## Equus caballus caseinolytic mitochondrial matrix peptidase chaperone subunit (CLPX)

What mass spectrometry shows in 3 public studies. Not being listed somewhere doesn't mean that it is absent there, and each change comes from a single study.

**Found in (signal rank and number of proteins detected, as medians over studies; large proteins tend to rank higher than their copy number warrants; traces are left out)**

- left ventricle	no. 1600 of 4500 (1 study)
- right ventricle	no. 1700 of 4600 (1 study)
- right atrium	no. 1900 of 4800 (1 study)
- left atrium	no. 1700 of 3500 (2 studies, 1700 to 1800)
- myofibroblasts	no. 2300 of 3200 (1 study)